## I79_005529 Band 4.1-like protein 5 in Cricetulus griseus

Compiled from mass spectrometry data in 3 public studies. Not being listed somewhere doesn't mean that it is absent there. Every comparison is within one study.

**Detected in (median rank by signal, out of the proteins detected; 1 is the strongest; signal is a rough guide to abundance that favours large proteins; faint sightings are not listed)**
CHO-K1GS cells; no. 2200 of 4700 (1 study)
CHO-K1 cells; no. 2500 of 4200 (2 studies, 1400 to 3600)

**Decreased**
stationary phase (168 h) vs exponential growth phase (96 h), in non-antibody-producing CHO-K1GS cells grown in shake-flask culture: 2.1x (n=4)